== YHR131C – PH domain-containing protein YHR131C, Saccharomyces cerevisiae [P38835] ==

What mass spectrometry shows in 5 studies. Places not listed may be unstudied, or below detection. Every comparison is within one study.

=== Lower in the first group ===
  clarified lysate of Saccharomyces cerevisiae BY4742 cells from log-phase culture; desiccated and rehydrated soluble fraction vs total lysate: 1.8× (n=3)
  whole-cell homogenate of Saccharomyces cerevisiae (strain SSY122) cells grown in SCD medium; 8 mM DTT (2 h) vs untreated: quantified only in untreated (n=3)
  whole-cell homogenate of Saccharomyces cerevisiae (strain SSY122) cells grown in SCD medium; 2 ug/ml tunicamycin (3 h) vs untreated: quantified only in untreated (n=3)

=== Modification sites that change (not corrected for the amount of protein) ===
  S342 phosphorylation (P38835): Saccharomyces cerevisiae wild-type cells grown in synthetic dextrose complete medium; nitrogen starvation vs exponential growth, wild type: 2.7× higher (n=6)
  S346 phosphorylation (P38835): Saccharomyces cerevisiae wild-type cells grown in synthetic dextrose complete medium; nitrogen starvation vs exponential growth, wild type: 1.7× lower (n=6)
  S365 phosphorylation (P38835): Saccharomyces cerevisiae cells grown in SD medium; heat shock vs exponential growth, both untreated: quantified only in exponential untreated (n=3)
  S365 phosphorylation (P38835): Saccharomyces cerevisiae wild-type cells grown in synthetic dextrose complete medium; nitrogen starvation vs exponential growth, wild type: 1.6× lower (n=6)
  S368 phosphorylation (P38835): Saccharomyces cerevisiae wild-type cells grown in synthetic dextrose complete medium; nitrogen starvation vs exponential growth, wild type: 1.7× lower (n=6)
  S423 phosphorylation (P38835): Saccharomyces cerevisiae wild-type cells grown in synthetic dextrose complete medium; nitrogen starvation vs exponential growth, wild type: 1.5× higher (n=6)
  S511 phosphorylation (P38835): Saccharomyces cerevisiae wild-type cells grown in synthetic dextrose complete medium; nitrogen starvation vs exponential growth, wild type: 1.8× lower (n=6)
  S571 phosphorylation (P38835): Saccharomyces cerevisiae wild-type cells grown in synthetic dextrose complete medium; nitrogen starvation vs exponential growth, wild type: 3.9× higher (n=6)
  S574 phosphorylation (P38835): Saccharomyces cerevisiae wild-type cells grown in synthetic dextrose complete medium; nitrogen starvation vs exponential growth, wild type: 5× higher (n=6)
  S616 phosphorylation (P38835): Saccharomyces cerevisiae BY4741 cells; starvation vs exponential growth: 2.1× lower (n=2)
  T366 phosphorylation (P38835): Saccharomyces cerevisiae wild-type cells grown in synthetic dextrose complete medium; nitrogen starvation vs exponential growth, wild type: 1.6× lower (n=6)